Title: TM9SF2, Transmembrane 9 superfamily member, Canis lupus

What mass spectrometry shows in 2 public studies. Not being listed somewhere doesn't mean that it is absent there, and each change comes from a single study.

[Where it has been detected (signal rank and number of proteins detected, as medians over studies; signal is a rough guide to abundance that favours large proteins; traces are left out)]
- endothelial colony-forming cells | rank 1500 of 7200 (1 study)

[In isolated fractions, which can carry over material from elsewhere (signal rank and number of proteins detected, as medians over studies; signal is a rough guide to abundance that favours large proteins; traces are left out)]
- proximal colon, mucus | rank 800 of 3200 (1 study)
- distal colon, mucus | rank 890 of 3600 (1 study)
- ileum, mucus | rank 940 of 3100 (1 study)